# mrps18b – Small ribosomal subunit protein mS40, Danio rerio

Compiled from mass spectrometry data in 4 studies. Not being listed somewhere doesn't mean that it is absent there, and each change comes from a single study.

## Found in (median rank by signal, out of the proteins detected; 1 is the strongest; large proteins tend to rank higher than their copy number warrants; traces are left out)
- liver | no. 2500 of 5200 (1 study)
- PAC2 cells | no. 2800 of 6400 (1 study)
- ventricle | no. 2900 of 5000 (1 study)
- larval trunk | no. 3600 of 5700 (1 study)